## Homo sapiens ZNRF3 E3 ubiquitin-protein ligase ZNRF3

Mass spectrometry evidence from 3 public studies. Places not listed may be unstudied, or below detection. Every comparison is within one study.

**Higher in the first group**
* human HEK293T cells | MG132 vs DMSO in complete medium | 2.3-fold (n=4)
* human Huh7 hepatoma cells | 1 mM FAC vs untreated | 1.7-fold (n=4)
* human Huh7 hepatoma cells | 10 mM FAC vs untreated | 2.9-fold (n=4)
* human Huh7 hepatoma cells | 1 mM FAC with copper vs untreated | 1.9-fold (n=4)
* human Huh7 hepatoma cells | 10 mM FAC with copper vs untreated | 2.3-fold (n=4)
* human VL-17A cells (HepG2 derivative overexpressing alcohol dehydrogenase and CYP2E1) | 100 mM ethanol for 48 h vs untreated | 1.6-fold (n=5)